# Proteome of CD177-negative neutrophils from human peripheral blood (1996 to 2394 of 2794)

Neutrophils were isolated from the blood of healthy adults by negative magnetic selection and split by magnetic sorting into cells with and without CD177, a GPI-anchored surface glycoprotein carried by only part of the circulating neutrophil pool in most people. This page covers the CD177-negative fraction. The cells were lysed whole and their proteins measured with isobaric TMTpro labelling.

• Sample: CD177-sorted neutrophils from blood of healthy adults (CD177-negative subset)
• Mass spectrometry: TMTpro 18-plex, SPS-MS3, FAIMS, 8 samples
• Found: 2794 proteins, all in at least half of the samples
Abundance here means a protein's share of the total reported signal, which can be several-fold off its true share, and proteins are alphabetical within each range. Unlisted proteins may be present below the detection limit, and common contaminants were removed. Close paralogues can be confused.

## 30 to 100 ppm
{"symbol": "AAAS", "description": "Aladin"}
{"symbol": "AAK1", "description": "AP2-associated protein kinase 1"}
{"symbol": "ABCB10", "description": "ATP-binding cassette sub-family B member 10, mitochondrial"}
{"symbol": "ABHD12", "description": "Lysophosphatidylserine lipase ABHD12"}
{"symbol": "ACAA1", "description": "3-ketoacyl-CoA thiolase, peroxisomal"}
{"symbol": "ACAT2", "description": "Acetyl-CoA acetyltransferase, cytosolic"}
{"symbol": "ACIN1", "description": "Apoptotic chromatin condensation inducer in the nucleus"}
{"symbol": "ACP1", "description": "Low molecular weight phosphotyrosine protein phosphatase"}
{"symbol": "ACP3", "description": "Prostatic acid phosphatase"}
{"symbol": "ADAM19", "description": "Disintegrin and metalloproteinase domain-containing protein 19"}
{"symbol": "AFG3L2", "description": "Mitochondrial inner membrane m-AAA protease component AFG3L2"}
{"symbol": "AGK", "description": "Acylglycerol kinase, mitochondrial"}
{"symbol": "AGPAT3", "description": "1-acyl-sn-glycerol-3-phosphate acyltransferase gamma"}
{"symbol": "AGTPBP1", "description": "Cytosolic carboxypeptidase 1"}
{"symbol": "AHCTF1", "description": "Protein ELYS"}
{"symbol": "AHCYL1", "description": "S-adenosylhomocysteine hydrolase-like protein 1"}
{"symbol": "AHSA1", "description": "Activator of 90 kDa heat shock protein ATPase homolog 1"}
{"symbol": "AHSG", "description": "Alpha-2-HS-glycoprotein"}
{"symbol": "AKR1C1", "description": "Aldo-keto reductase family 1 member C1"}
{"symbol": "ANKFY1", "description": "Rabankyrin-5"}
{"symbol": "ANKRD13A", "description": "Ankyrin repeat domain-containing protein 13A"}
{"symbol": "AP5Z1", "description": "AP-5 complex subunit zeta-1"}
{"symbol": "APLP2", "description": "Amyloid beta precursor like protein 2"}
{"symbol": "APOA2", "description": "Apolipoprotein A-II"}
{"symbol": "ARF6", "description": "ADP-ribosylation factor 6"}
{"symbol": "ARFGEF2", "description": "Brefeldin A-inhibited guanine nucleotide-exchange protein 2"}
{"symbol": "ARHGAP12", "description": "Rho GTPase-activating protein 12"}
{"symbol": "ARID2", "description": "AT-rich interactive domain-containing protein 2"}
{"symbol": "ASH2L", "description": "Set1/Ash2 histone methyltransferase complex subunit ASH2"}
{"symbol": "ASMTL", "description": "Probable bifunctional dTTP/UTP pyrophosphatase/methyltransferase protein"}
{"symbol": "ATAD3A", "description": "ATPase family AAA domain-containing protein 3A"}
{"symbol": "ATG4B", "description": "Cysteine protease ATG4B"}
{"symbol": "ATP6V0A2", "description": "V-type proton ATPase 116 kDa subunit a 2"}
{"symbol": "ATP6V1B2", "description": "V-type proton ATPase subunit B, brain isoform"}
{"symbol": "ATP8B4", "description": "Probable phospholipid-transporting ATPase IM"}
{"symbol": "BANP", "description": "Protein BANP"}
{"symbol": "BCAT2", "description": "Branched-chain-amino-acid aminotransferase, mitochondrial"}
{"symbol": "BCL7C", "description": "B-cell CLL/lymphoma 7 protein family member C"}
{"symbol": "BID", "description": "BH3-interacting domain death agonist"}
{"symbol": "BORCS5", "description": "BLOC-1-related complex subunit 5"}
{"symbol": "BUB3", "description": "Mitotic checkpoint protein BUB3"}
{"symbol": "C2CD5", "description": "C2 domain-containing protein 5"}
{"symbol": "C4A", "description": "Complement C4-A"}
{"symbol": "CAPN7", "description": "Calpain-7"}
{"symbol": "CASP1", "description": "Caspase-1"}
{"symbol": "CD177", "description": "CD177 antigen"}
{"symbol": "CD300LF", "description": "CMRF35-like molecule 1"}
{"symbol": "CDKN2AIP", "description": "CDKN2A-interacting protein"}
{"symbol": "CES1", "description": "Liver carboxylesterase 1"}
{"symbol": "CFAP20", "description": "Cilia- and flagella-associated protein 20"}
{"symbol": "CGAS", "description": "Cyclic GMP-AMP synthase"}
{"symbol": "CHERP", "description": "Calcium homeostasis endoplasmic reticulum protein"}
{"symbol": "CIAO2A", "description": "Cytosolic iron-sulfur assembly component 2A"}
{"symbol": "CLEC4D", "description": "C-type lectin domain family 4 member D"}
{"symbol": "CLN3", "description": "Battenin"}
{"symbol": "CLTB", "description": "Clathrin light chain B"}
{"symbol": "COASY", "description": "Bifunctional coenzyme A synthase"}
{"symbol": "CRELD2", "description": "Protein disulfide isomerase CRELD2"}
{"symbol": "CRYZ", "description": "Quinone oxidoreductase"}
{"symbol": "CSGALNACT2", "description": "Chondroitin sulfate N-acetylgalactosaminyltransferase 2"}
{"symbol": "CSNK1A1", "description": "Casein kinase I isoform alpha"}
{"symbol": "CST7", "description": "Cystatin-F"}
{"symbol": "CTPS2", "description": "CTP synthase 2"}
{"symbol": "CUL1", "description": "Cullin-1"}
{"symbol": "CXorf38", "description": "Uncharacterized protein CXorf38"}
{"symbol": "CYB5A", "description": "Cytochrome b5"}
{"symbol": "CYB5B", "description": "Cytochrome b5 type B"}
{"symbol": "CYB5R4", "description": "Cytochrome b5 reductase 4"}
{"symbol": "CYP20A1", "description": "Cytochrome P450 20A1"}
{"symbol": "CYP27A1", "description": "Sterol 26-hydroxylase, mitochondrial"}
{"symbol": "CYTH4", "description": "Cytohesin-4"}
{"symbol": "DAGLB", "description": "Diacylglycerol lipase-beta"}
{"symbol": "DAPK2", "description": "Death-associated protein kinase 2"}
{"symbol": "DAZAP1", "description": "DAZ-associated protein 1"}
{"symbol": "DBNL", "description": "Drebrin-like protein"}
{"symbol": "DCAF7", "description": "DDB1- and CUL4-associated factor 7"}
{"symbol": "DCTPP1", "description": "dCTP pyrophosphatase 1"}
{"symbol": "DHCR7", "description": "7-dehydrocholesterol reductase"}
{"symbol": "DHX36", "description": "ATP-dependent DNA/RNA helicase DHX36"}
{"symbol": "DIP2A", "description": "Disco-interacting protein 2 homolog A"}
{"symbol": "DNASE1L1", "description": "Deoxyribonuclease-1-like 1"}
{"symbol": "DNM1L", "description": "Dynamin-1-like protein"}
{"symbol": "DPEP2", "description": "Dipeptidase 2"}
{"symbol": "DRG2", "description": "Developmentally-regulated GTP-binding protein 2"}
{"symbol": "DUSP23", "description": "Dual specificity protein phosphatase 23"}
{"symbol": "DYNC1I2", "description": "Cytoplasmic dynein 1 intermediate chain 2"}
{"symbol": "ECI1", "description": "Enoyl-CoA delta isomerase 1, mitochondrial"}
{"symbol": "EEF1E1", "description": "Eukaryotic translation elongation factor 1 epsilon-1"}
{"symbol": "EIF2AK4", "description": "eIF-2-alpha kinase GCN2"}
{"symbol": "EIF2B5", "description": "Translation initiation factor eIF2B subunit epsilon"}
{"symbol": "EIF4E", "description": "Eukaryotic translation initiation factor 4E"}
{"symbol": "EIF5B", "description": "Eukaryotic translation initiation factor 5B"}
{"symbol": "ENPP4", "description": "Bis(5'-adenosyl)-triphosphatase ENPP4"}
{"symbol": "EPB41", "description": "Protein 4.1"}
{"symbol": "ETHE1", "description": "Persulfide dioxygenase ETHE1, mitochondrial"}
{"symbol": "EXOC7", "description": "Exocyst complex component 7"}
{"symbol": "F8A1", "description": "40-kDa huntingtin-associated protein"}
{"symbol": "FAAH", "description": "Fatty-acid amide hydrolase 1"}
{"symbol": "FAF1", "description": "FAS-associated factor 1"}
{"symbol": "FAM120A", "description": "Constitutive coactivator of PPAR-gamma-like protein 1"}
{"symbol": "FAM120B", "description": "Constitutive coactivator of peroxisome proliferator-activated receptor gamma"}
{"symbol": "FARSB", "description": "Phenylalanine--tRNA ligase beta subunit"}
{"symbol": "FGFR1OP2", "description": "FGFR1 oncogene partner 2"}
{"symbol": "FHIP1B", "description": "FHF complex subunit HOOK-interacting protein 1B"}
{"symbol": "FHL3", "description": "Four and a half LIM domains protein 3"}
{"symbol": "FIBP", "description": "Acidic fibroblast growth factor intracellular-binding protein"}
{"symbol": "FKBP4", "description": "Peptidyl-prolyl cis-trans isomerase FKBP4"}
{"symbol": "FNTB", "description": "Protein farnesyltransferase subunit beta"}
{"symbol": "FUS", "description": "RNA-binding protein FUS"}
{"symbol": "G3BP1", "description": "Ras GTPase-activating protein-binding protein 1"}
{"symbol": "GALC", "description": "Galactocerebrosidase"}
{"symbol": "GALK1", "description": "Galactokinase"}
{"symbol": "GALM", "description": "Galactose mutarotase"}
{"symbol": "GATD3B", "description": "Putative glutamine amidotransferase-like class 1 domain-containing protein 3B, mitochondrial"}
{"symbol": "GCDH", "description": "Glutaryl-CoA dehydrogenase, mitochondrial"}
{"symbol": "GCHFR", "description": "GTP cyclohydrolase 1 feedback regulatory protein"}
{"symbol": "GCNT1", "description": "Beta-1,3-galactosyl-O-glycosyl-glycoprotein beta-1,6-N-acetylglucosaminyltransferase"}
{"symbol": "GLUL", "description": "Glutamine synthetase"}
{"symbol": "GNPAT", "description": "Dihydroxyacetone phosphate acyltransferase"}
{"symbol": "GPX3", "description": "Glutathione peroxidase 3"}
{"symbol": "GTF2B", "description": "Transcription initiation factor IIB"}
{"symbol": "GTF3C1", "description": "General transcription factor 3C polypeptide 1"}
{"symbol": "HAAO", "description": "3-hydroxyanthranilate 3,4-dioxygenase"}
{"symbol": "HAL", "description": "Histidine ammonia-lyase"}
{"symbol": "HDHD5", "description": "Haloacid dehalogenase-like hydrolase domain-containing 5"}
{"symbol": "HIP1R", "description": "Huntingtin-interacting protein 1-related protein"}
{"symbol": "HNRNPA3", "description": "Heterogeneous nuclear ribonucleoprotein A3"}
{"symbol": "HNRNPD", "description": "Heterogeneous nuclear ribonucleoprotein D0"}
{"symbol": "HOOK3", "description": "Protein Hook homolog 3"}
{"symbol": "HSPBP1", "description": "Hsp70-binding protein 1"}
{"symbol": "HTRA3", "description": "Serine protease HTRA3"}
{"symbol": "HTT", "description": "Huntingtin"}
{"symbol": "ICAM1", "description": "Intercellular adhesion molecule 1"}
{"symbol": "IGBP1", "description": "Immunoglobulin-binding protein 1"}
{"symbol": "IL17RA", "description": "Interleukin-17 receptor A"}
{"symbol": "IMPA2", "description": "Inositol monophosphatase 2"}
{"symbol": "INPP5A", "description": "Inositol polyphosphate-5-phosphatase A"}
{"symbol": "INPPL1", "description": "Phosphatidylinositol 3,4,5-trisphosphate 5-phosphatase 2"}
{"symbol": "INTS1", "description": "Integrator complex subunit 1"}
{"symbol": "INTS6L", "description": "Integrator complex subunit 6-like"}
{"symbol": "IPO11", "description": "Importin-11"}
{"symbol": "IRF3", "description": "Interferon regulatory factor 3"}
{"symbol": "IRGQ", "description": "Immunity-related GTPase family Q protein"}
{"symbol": "KIF1A", "description": "Kinesin-like protein KIF1A"}
{"symbol": "LACTB", "description": "Serine beta-lactamase-like protein LACTB, mitochondrial"}
{"symbol": "LASP1", "description": "LIM and SH3 domain protein 1"}
{"symbol": "LIG3", "description": "DNA ligase 3"}
{"symbol": "LILRA5", "description": "Leukocyte immunoglobulin-like receptor subfamily A member 5"}
{"symbol": "LILRB3", "description": "Leukocyte immunoglobulin-like receptor subfamily B member 3"}
{"symbol": "LMNA", "description": "Prelamin-A/C"}
{"symbol": "LRRC47", "description": "Leucine-rich repeat-containing protein 47"}
{"symbol": "LSP1", "description": "Lymphocyte-specific protein 1"}
{"symbol": "LZIC", "description": "Protein LZIC"}
{"symbol": "M6PR", "description": "Cation-dependent mannose-6-phosphate receptor"}
{"symbol": "MAD2L1", "description": "Mitotic spindle assembly checkpoint protein MAD2A"}
{"symbol": "MAGT1", "description": "Dolichyl-diphosphooligosaccharide--protein glycosyltransferase subunit MAGT1"}
{"symbol": "MAP2K2", "description": "Dual specificity mitogen-activated protein kinase kinase 2"}
{"symbol": "MAP4K4", "description": "Mitogen-activated protein kinase kinase kinase kinase 4"}
{"symbol": "MAPRE2", "description": "Microtubule-associated protein RP/EB family member 2"}
{"symbol": "MARCKS", "description": "Myristoylated alanine-rich C-kinase substrate"}
{"symbol": "MAU2", "description": "MAU2 chromatid cohesion factor homolog"}
{"symbol": "MCCC2", "description": "Methylcrotonoyl-CoA carboxylase beta chain, mitochondrial"}
{"symbol": "METTL9", "description": "Protein-L-histidine N-pros-methyltransferase"}
{"symbol": "MFAP1", "description": "Microfibrillar-associated protein 1"}
{"symbol": "MINDY1", "description": "Ubiquitin carboxyl-terminal hydrolase MINDY-1"}
{"symbol": "MMP25", "description": "Matrix metalloproteinase-25"}
{"symbol": "MPP1", "description": "55 kDa erythrocyte membrane protein"}
{"symbol": "MRI1", "description": "Methylthioribose-1-phosphate isomerase"}
{"symbol": "MROH1", "description": "Maestro heat-like repeat-containing protein family member 1"}
{"symbol": "MTARC1", "description": "Mitochondrial amidoxime-reducing component 1"}
{"symbol": "MTCH2", "description": "Mitochondrial carrier homolog 2"}
{"symbol": "MTMR9", "description": "Myotubularin-related protein 9"}
{"symbol": "MTOR", "description": "Serine/threonine-protein kinase mTOR"}
{"symbol": "NAA10", "description": "N-alpha-acetyltransferase 10"}
{"symbol": "NADK2", "description": "NAD kinase 2, mitochondrial"}
{"symbol": "NAGLU", "description": "Alpha-N-acetylglucosaminidase"}
{"symbol": "NAP1L4", "description": "Nucleosome assembly protein 1-like 4"}
{"symbol": "NAT1", "description": "Arylamine N-acetyltransferase 1"}
{"symbol": "NBN", "description": "Nibrin"}
{"symbol": "NCAPD2", "description": "Condensin complex subunit 1"}
{"symbol": "NCK1", "description": "SH2/SH3 adapter protein NCK1"}
{"symbol": "NCOA4", "description": "Nuclear receptor coactivator 4"}
{"symbol": "NDE1", "description": "Nuclear distribution protein nudE homolog 1"}
{"symbol": "NDUFA10", "description": "NADH dehydrogenase [ubiquinone] 1 alpha subcomplex subunit 10, mitochondrial"}
{"symbol": "NDUFA9", "description": "NADH dehydrogenase [ubiquinone] 1 alpha subcomplex subunit 9, mitochondrial"}
{"symbol": "NDUFB5", "description": "NADH dehydrogenase [ubiquinone] 1 beta subcomplex subunit 5, mitochondrial"}
{"symbol": "NDUFB7", "description": "NADH dehydrogenase [ubiquinone] 1 beta subcomplex subunit 7"}
{"symbol": "NDUFS5", "description": "NADH dehydrogenase [ubiquinone] iron-sulfur protein 5"}
{"symbol": "NDUFS7", "description": "NADH dehydrogenase [ubiquinone] iron-sulfur protein 7, mitochondrial"}
{"symbol": "NFKB2", "description": "Nuclear factor NF-kappa-B p100 subunit"}
{"symbol": "NGLY1", "description": "Peptide-N(4)-(N-acetyl-beta-glucosaminyl)asparagine amidase"}
{"symbol": "NHLRC3", "description": "NHL repeat-containing protein 3"}
{"symbol": "NIPBL", "description": "Nipped-B-like protein"}
{"symbol": "NME7", "description": "Nucleoside diphosphate kinase homolog 7"}
{"symbol": "NMT1", "description": "Glycylpeptide N-tetradecanoyltransferase 1"}
{"symbol": "NT5DC3", "description": "5'-nucleotidase domain-containing protein 3"}
{"symbol": "NUDC", "description": "Nuclear migration protein nudC"}
{"symbol": "NUDT18", "description": "8-oxo-dGDP phosphatase NUDT18"}
{"symbol": "NXF1", "description": "Nuclear RNA export factor 1"}
{"symbol": "OCIAD1", "description": "OCIA domain-containing protein 1"}
{"symbol": "OGT", "description": "UDP-N-acetylglucosamine--peptide N-acetylglucosaminyltransferase 110 kDa subunit"}
{"symbol": "ORMDL3", "description": "ORM1-like protein 3"}
{"symbol": "OSBPL11", "description": "Oxysterol-binding protein-related protein 11"}
{"symbol": "OSGEP", "description": "tRNA N6-adenosine threonylcarbamoyltransferase"}
{"symbol": "OXER1", "description": "Oxoeicosanoid receptor 1"}
{"symbol": "P0DOX7", "description": "Immunoglobulin kappa light chain"}
{"symbol": "PAAF1", "description": "Proteasomal ATPase-associated factor 1"}
{"symbol": "PAPSS2", "description": "Bifunctional 3'-phosphoadenosine 5'-phosphosulfate synthase 2"}
{"symbol": "PARL", "description": "Presenilin-associated rhomboid-like protein, mitochondrial"}
{"symbol": "PARP1", "description": "Poly [ADP-ribose] polymerase 1"}
{"symbol": "PAXX", "description": "Protein PAXX"}
{"symbol": "PBDC1", "description": "Protein PBDC1"}
{"symbol": "PDHA1", "description": "Pyruvate dehydrogenase E1 component subunit alpha, somatic form, mitochondrial"}
{"symbol": "PDK3", "description": "[Pyruvate dehydrogenase (acetyl-transferring)] kinase isozyme 3, mitochondrial"}
{"symbol": "PEF1", "description": "Peflin"}
{"symbol": "PFKFB1", "description": "6-phosphofructo-2-kinase/fructose-2,6-bisphosphatase 1"}
{"symbol": "PHB1", "description": "Prohibitin 1"}
{"symbol": "PHOSPHO1", "description": "Phosphoethanolamine/phosphocholine phosphatase"}
{"symbol": "PI4KA", "description": "Phosphatidylinositol 4-kinase alpha"}
{"symbol": "PIGU", "description": "GPI-anchor transamidase component PIGU"}
{"symbol": "PIN4", "description": "Peptidyl-prolyl cis-trans isomerase NIMA-interacting 4"}
{"symbol": "PKN2", "description": "Serine/threonine-protein kinase N2"}
{"symbol": "PLCD1", "description": "1-phosphatidylinositol 4,5-bisphosphate phosphodiesterase delta-1"}
{"symbol": "PLCL2", "description": "Inactive phospholipase C-like protein 2"}
{"symbol": "PLXDC2", "description": "Plexin domain-containing protein 2"}
{"symbol": "PMPCB", "description": "Mitochondrial-processing peptidase subunit beta"}
{"symbol": "PNKP", "description": "Bifunctional polynucleotide phosphatase/kinase"}
{"symbol": "PNN", "description": "Pinin"}
{"symbol": "PNPLA6", "description": "Patatin-like phospholipase domain-containing protein 6"}
{"symbol": "POF1B", "description": "Protein POF1B"}
{"symbol": "POLR2G", "description": "DNA-directed RNA polymerase II subunit RPB7"}
{"symbol": "PPID", "description": "Peptidyl-prolyl cis-trans isomerase D"}
{"symbol": "PPP1R12A", "description": "Protein phosphatase 1 regulatory subunit 12A"}
{"symbol": "PPP2R5E", "description": "Serine/threonine-protein phosphatase 2A 56 kDa regulatory subunit epsilon isoform"}
{"symbol": "PPT1", "description": "Palmitoyl-protein thioesterase 1"}
{"symbol": "PRPF3", "description": "U4/U6 small nuclear ribonucleoprotein Prp3"}
{"symbol": "PRPF38B", "description": "Pre-mRNA-splicing factor 38B"}
{"symbol": "PRPF39", "description": "Pre-mRNA-processing factor 39"}
{"symbol": "PRPS2", "description": "Ribose-phosphate pyrophosphokinase 2"}
{"symbol": "PSEN1", "description": "Presenilin-1"}
{"symbol": "PSMC5", "description": "26S proteasome regulatory subunit 8"}
{"symbol": "PSMD4", "description": "26S proteasome non-ATPase regulatory subunit 4"}
{"symbol": "PSMD9", "description": "26S proteasome non-ATPase regulatory subunit 9"}
{"symbol": "PSME3", "description": "Proteasome activator complex subunit 3"}
{"symbol": "PSPC1", "description": "Paraspeckle component 1"}
{"symbol": "PTGES2", "description": "Prostaglandin E synthase 2"}
{"symbol": "PTPN11", "description": "Tyrosine-protein phosphatase non-receptor type 11"}
{"symbol": "RAB1B", "description": "Ras-related protein Rab-1B"}
{"symbol": "RAB8A", "description": "Ras-related protein Rab-8A"}
{"symbol": "RAC1", "description": "Ras-related C3 botulinum toxin substrate 1"}
{"symbol": "RAE1", "description": "mRNA export factor RAE1"}
{"symbol": "RASA2", "description": "Ras GTPase-activating protein 2"}
{"symbol": "RAVER1", "description": "Ribonucleoprotein PTB-binding 1"}
{"symbol": "RBBP9", "description": "Serine hydrolase RBBP9"}
{"symbol": "RBCK1", "description": "RanBP-type and C3HC4-type zinc finger-containing protein 1"}
{"symbol": "RBKS", "description": "Ribokinase"}
{"symbol": "RBM12B", "description": "RNA-binding protein 12B"}
{"symbol": "RBM14", "description": "RNA-binding protein 14"}
{"symbol": "RBMX", "description": "RNA-binding motif protein, X chromosome"}
{"symbol": "RCSD1", "description": "CapZ-interacting protein"}
{"symbol": "REEP4", "description": "Receptor expression-enhancing protein 4"}
{"symbol": "RFC4", "description": "Replication factor C subunit 4"}
{"symbol": "RFC5", "description": "Replication factor C subunit 5"}
{"symbol": "RGL2", "description": "Ral guanine nucleotide dissociation stimulator-like 2"}
{"symbol": "RHOT2", "description": "Mitochondrial Rho GTPase 2"}
{"symbol": "RIN3", "description": "Ras and Rab interactor 3"}
{"symbol": "RNF13", "description": "E3 ubiquitin-protein ligase RNF13"}
{"symbol": "RNF149", "description": "E3 ubiquitin-protein ligase RNF149"}
{"symbol": "RNF40", "description": "E3 ubiquitin-protein ligase BRE1B"}
{"symbol": "RPA2", "description": "Replication protein A 32 kDa subunit"}
{"symbol": "RPL14", "description": "Large ribosomal subunit protein eL14"}
{"symbol": "RPL15", "description": "Large ribosomal subunit protein eL15"}
{"symbol": "RPL18", "description": "Large ribosomal subunit protein eL18"}
{"symbol": "RPL18A", "description": "Large ribosomal subunit protein eL20"}
{"symbol": "RPL36", "description": "Large ribosomal subunit protein eL36"}
{"symbol": "RPS15A", "description": "Small ribosomal subunit protein uS8"}
{"symbol": "RPTOR", "description": "Regulatory-associated protein of mTOR"}
{"symbol": "RTN2", "description": "Reticulon-2"}
{"symbol": "RWDD1", "description": "RWD domain-containing protein 1"}
{"symbol": "RXRA", "description": "Retinoic acid receptor RXR-alpha"}
{"symbol": "SAMD9", "description": "Sterile alpha motif domain-containing protein 9"}
{"symbol": "SAMSN1", "description": "SAM domain-containing protein SAMSN-1"}
{"symbol": "SART1", "description": "U4/U6.U5 tri-snRNP-associated protein 1"}
{"symbol": "SCAMP1", "description": "Secretory carrier-associated membrane protein 1"}
{"symbol": "SCAMP4", "description": "Secretory carrier-associated membrane protein 4"}
{"symbol": "SCPEP1", "description": "Retinoid-inducible serine carboxypeptidase"}
{"symbol": "SCRN2", "description": "Secernin-2"}
{"symbol": "SEC11C", "description": "Signal peptidase complex catalytic subunit SEC11C"}
{"symbol": "SEC24D", "description": "Protein transport protein Sec24D"}
{"symbol": "SEPTIN2", "description": "Septin-2"}
{"symbol": "SERINC3", "description": "Serine incorporator 3"}
{"symbol": "SERPINA3", "description": "Alpha-1-antichymotrypsin"}
{"symbol": "SERPINB9", "description": "Serpin B9"}
{"symbol": "SERPINF1", "description": "Pigment epithelium-derived factor"}
{"symbol": "SF3B6", "description": "Splicing factor 3B subunit 6"}
{"symbol": "SH3BP1", "description": "SH3 domain-binding protein 1"}
{"symbol": "SH3GLB2", "description": "Endophilin-B2"}
{"symbol": "SIGLEC14", "description": "Sialic acid-binding Ig-like lectin 14"}
{"symbol": "SIGLEC9", "description": "Sialic acid-binding Ig-like lectin 9"}
{"symbol": "SIN3A", "description": "Paired amphipathic helix protein Sin3a"}
{"symbol": "SIPA1", "description": "Signal-induced proliferation-associated protein 1"}
{"symbol": "SKP1", "description": "S-phase kinase-associated protein 1"}
{"symbol": "SLC12A9", "description": "Solute carrier family 12 member 9"}
{"symbol": "SLC30A1", "description": "Proton-coupled zinc antiporter SLC30A1"}
{"symbol": "SLC37A4", "description": "Glucose-6-phosphate exchanger SLC37A4"}
{"symbol": "SLC44A1", "description": "Choline transporter-like protein 1"}
{"symbol": "SLC9A1", "description": "Sodium/hydrogen exchanger 1"}
{"symbol": "SLMAP", "description": "Sarcolemmal membrane-associated protein"}
{"symbol": "SMARCA2", "description": "SWI/SNF-related matrix-associated actin-dependent regulator of chromatin subfamily A member 2"}
{"symbol": "SMARCC2", "description": "SWI/SNF complex subunit SMARCC2"}
{"symbol": "SMG1", "description": "Serine/threonine-protein kinase SMG1"}
{"symbol": "SMPD4", "description": "Sphingomyelin phosphodiesterase 4"}
{"symbol": "SMU1", "description": "WD40 repeat-containing protein SMU1"}
{"symbol": "SNRPA", "description": "U1 small nuclear ribonucleoprotein A"}
{"symbol": "SNRPD3", "description": "Small nuclear ribonucleoprotein Sm D3"}
{"symbol": "SNTB1", "description": "Beta-1-syntrophin"}
{"symbol": "SNX12", "description": "Sorting nexin-12"}
{"symbol": "SNX13", "description": "Sorting nexin-13"}
{"symbol": "SNX18", "description": "Sorting nexin-18"}
{"symbol": "SOS2", "description": "Son of sevenless homolog 2"}
{"symbol": "SPI1", "description": "Transcription factor PU.1"}
{"symbol": "SRCAP", "description": "Helicase SRCAP"}
{"symbol": "SRGAP2", "description": "SLIT-ROBO Rho GTPase-activating protein 2"}
{"symbol": "SRPK2", "description": "SRSF protein kinase 2"}
{"symbol": "SRSF3", "description": "Serine/arginine-rich splicing factor 3"}
{"symbol": "SRSF7", "description": "Serine/arginine-rich splicing factor 7"}
{"symbol": "STAG1", "description": "Cohesin subunit SA-1"}
{"symbol": "STK17B", "description": "Serine/threonine-protein kinase 17B"}
{"symbol": "STK38L", "description": "Serine/threonine-protein kinase 38-like"}
{"symbol": "STOML2", "description": "Stomatin-like protein 2, mitochondrial"}
{"symbol": "STX11", "description": "Syntaxin-11"}
{"symbol": "STX5", "description": "Syntaxin-5"}
{"symbol": "STXBP3", "description": "Syntaxin-binding protein 3"}
{"symbol": "SUMO1", "description": "Small ubiquitin-related modifier 1"}
{"symbol": "SYNE3", "description": "Nesprin-3"}
{"symbol": "SYNGR1", "description": "Synaptogyrin-1"}
{"symbol": "TARM1", "description": "T-cell-interacting, activating receptor on myeloid cells protein 1"}
{"symbol": "TBC1D15", "description": "TBC1 domain family member 15"}
{"symbol": "TBC1D22B", "description": "TBC1 domain family member 22B"}
{"symbol": "TFG", "description": "Protein TFG"}
{"symbol": "THRAP3", "description": "Thyroid hormone receptor-associated protein 3"}
{"symbol": "TIMM9", "description": "Mitochondrial import inner membrane translocase subunit Tim9"}
{"symbol": "TMCC3", "description": "Transmembrane and coiled-coil domain protein 3"}
{"symbol": "TMED9", "description": "Transmembrane emp24 domain-containing protein 9"}
{"symbol": "TMEM102", "description": "Transmembrane protein 102"}
{"symbol": "TMEM109", "description": "Voltage-gated monoatomic cation channel TMEM109"}
{"symbol": "TMEM175", "description": "Endosomal/lysosomal proton channel TMEM175"}
{"symbol": "TMEM33", "description": "Transmembrane protein 33"}
{"symbol": "TMT1A", "description": "Thiol S-methyltransferase TMT1A"}
{"symbol": "TMX4", "description": "Thioredoxin-related transmembrane protein 4"}
{"symbol": "TNFAIP2", "description": "Tumor necrosis factor alpha-induced protein 2"}
{"symbol": "TNPO1", "description": "Transportin-1"}
{"symbol": "TOMM70", "description": "Mitochondrial import receptor subunit TOM70"}
{"symbol": "TOR1B", "description": "Torsin-1B"}
{"symbol": "TOR4A", "description": "Torsin-4A"}
{"symbol": "TP53RK", "description": "EKC/KEOPS complex subunit TP53RK"}
{"symbol": "TPK1", "description": "Thiamine pyrophosphokinase 1"}
{"symbol": "TRA2B", "description": "Transformer-2 protein homolog beta"}
{"symbol": "TRAF3IP3", "description": "TRAF3-interacting JNK-activating modulator"}
{"symbol": "TRANK1", "description": "TPR and ankyrin repeat-containing protein 1"}
{"symbol": "TRAPPC10", "description": "Trafficking protein particle complex subunit 10"}
{"symbol": "TRAPPC12", "description": "Trafficking protein particle complex subunit 12"}
{"symbol": "TRAPPC14", "description": "Trafficking protein particle complex subunit 14"}
{"symbol": "TRIM28", "description": "Transcription intermediary factor 1-beta"}
{"symbol": "TRIM56", "description": "E3 ubiquitin-protein ligase TRIM56"}
{"symbol": "TRIP12", "description": "E3 ubiquitin-protein ligase TRIP12"}
{"symbol": "TRIP13", "description": "Pachytene checkpoint protein 2 homolog"}
{"symbol": "TRPM2", "description": "Transient receptor potential cation channel subfamily M member 2"}
{"symbol": "TRPV2", "description": "Transient receptor potential cation channel subfamily V member 2"}
{"symbol": "TSFM", "description": "Elongation factor Ts, mitochondrial"}
{"symbol": "TST", "description": "Thiosulfate sulfurtransferase"}
{"symbol": "TXNDC12", "description": "Thioredoxin domain-containing protein 12"}
{"symbol": "U2SURP", "description": "U2 snRNP-associated SURP motif-containing protein"}
{"symbol": "UBA3", "description": "NEDD8-activating enzyme E1 catalytic subunit"}
{"symbol": "UBE2O", "description": "(E3-independent) E2 ubiquitin-conjugating enzyme"}
{"symbol": "UBFD1", "description": "Ubiquitin domain-containing protein UBFD1"}
{"symbol": "UPF2", "description": "Regulator of nonsense transcripts 2"}
{"symbol": "USF2", "description": "Upstream stimulatory factor 2"}
{"symbol": "USP25", "description": "Ubiquitin carboxyl-terminal hydrolase 25"}
{"symbol": "USP4", "description": "Ubiquitin carboxyl-terminal hydrolase 4"}
{"symbol": "USP8", "description": "Ubiquitin carboxyl-terminal hydrolase 8"}
{"symbol": "UTRN", "description": "Utrophin"}
{"symbol": "VAC14", "description": "Protein VAC14 homolog"}
{"symbol": "VAMP3", "description": "Vesicle-associated membrane protein 3"}
{"symbol": "VAMP7", "description": "Vesicle-associated membrane protein 7"}
{"symbol": "VAMP8", "description": "Vesicle-associated membrane protein 8"}
{"symbol": "VCPIP1", "description": "Deubiquitinating protein VCPIP1"}
{"symbol": "VPS25", "description": "Vacuolar protein-sorting-associated protein 25"}
{"symbol": "VPS4A", "description": "Vacuolar protein sorting-associated protein 4A"}
{"symbol": "VPS52", "description": "Vacuolar protein sorting-associated protein 52 homolog"}
{"symbol": "WASF2", "description": "Actin-binding protein WASF2"}
{"symbol": "WASH2P", "description": "WAS protein family homolog 2"}
{"symbol": "WDR7", "description": "WD repeat-containing protein 7"}
{"symbol": "XAB2", "description": "Pre-mRNA-splicing factor SYF1"}
{"symbol": "XRCC4", "description": "DNA repair protein XRCC4"}
{"symbol": "ZBED1", "description": "E3 SUMO-protein ligase ZBED1"}
{"symbol": "ZDHHC18", "description": "Palmitoyltransferase ZDHHC18"}
{"symbol": "ZFYVE16", "description": "Zinc finger FYVE domain-containing protein 16"}
{"symbol": "ZFYVE26", "description": "Zinc finger FYVE domain-containing protein 26"}